== cpdB Bifunctional 2',3'-cyclic nucleotide 2'-phosphodiesterase/3'-nucleotidase periplasmic protein in Rhizobium favelukesii ==

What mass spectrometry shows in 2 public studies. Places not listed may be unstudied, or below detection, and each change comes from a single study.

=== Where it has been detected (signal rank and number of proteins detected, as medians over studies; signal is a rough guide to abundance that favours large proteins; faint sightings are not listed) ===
cultured cells [rank 450 of 3300 (1 study)]

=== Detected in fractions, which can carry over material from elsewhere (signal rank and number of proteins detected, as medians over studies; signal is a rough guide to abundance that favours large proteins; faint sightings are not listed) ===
cultured cells, cytosol [rank 170 of 1800 (1 study)]
cultured cells, culture medium [rank 160 of 1000 (1 study)]